Mus musculus Pecanex-like protein 4 (Pcnx4)

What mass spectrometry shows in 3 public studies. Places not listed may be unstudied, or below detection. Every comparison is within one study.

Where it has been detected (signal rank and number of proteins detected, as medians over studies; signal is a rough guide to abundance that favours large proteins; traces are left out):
* cortex  rank 2400 of 6700 (1 study)
* kidney glomerulus  rank 4900 of 8800 (1 study)

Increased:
* zygotene vs leptotene spermatocytes, in sorted male germ cells from mouse testis: quantified only in Zygotene (n=3)